5577947, Proline dehydrogenase, Aedes aegypti [A0A1S4FZI4]

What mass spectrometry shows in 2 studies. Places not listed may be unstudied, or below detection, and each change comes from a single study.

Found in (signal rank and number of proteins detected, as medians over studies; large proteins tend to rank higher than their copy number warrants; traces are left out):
• testis (Aedes aegypti with Wolbachia pipientis) [#150 of 2400 (1 study)]
• adult female [#120 of 450 (1 study)]

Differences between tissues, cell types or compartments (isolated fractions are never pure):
• early embryo vs testis, in Aedes aegypti: quantified only in testis (n=3)